Sus scrofa XP_020945990.1, kynurenine--oxoglutarate transaminase 3 isoform X4

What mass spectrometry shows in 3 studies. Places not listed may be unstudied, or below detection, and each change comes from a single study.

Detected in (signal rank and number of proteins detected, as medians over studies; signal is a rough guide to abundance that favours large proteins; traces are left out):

triceps brachii muscle: rank 350 of 950 (1 study)
biceps femoris muscle: rank 360 of 910 (1 study)
skeletal muscle: rank 570 of 1800 (2 studies, 520 to 610)
heart: rank 540 of 1300 (2 studies, 400 to 670)
skeletal muscle (thigh): rank 670 of 1700 (1 study)
skeletal muscle (upper arm): rank 690 of 1600 (1 study)
muscle satellite cells: rank 1600 of 2700 (1 study)